**Chaetomium thermophilum CTHT_0059090 Tyrosine--tRNA ligase**

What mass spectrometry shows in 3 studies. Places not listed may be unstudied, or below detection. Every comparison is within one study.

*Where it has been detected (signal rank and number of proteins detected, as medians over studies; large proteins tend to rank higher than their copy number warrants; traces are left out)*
* mycelium; #790 of 3700 (1 study)
* cultured cells; #930 of 5000 (1 study)

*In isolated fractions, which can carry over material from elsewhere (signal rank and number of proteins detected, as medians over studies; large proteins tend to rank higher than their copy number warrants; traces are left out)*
* cultured cells, high-molecular-weight SEC fractions; #730 of 3000 (1 study)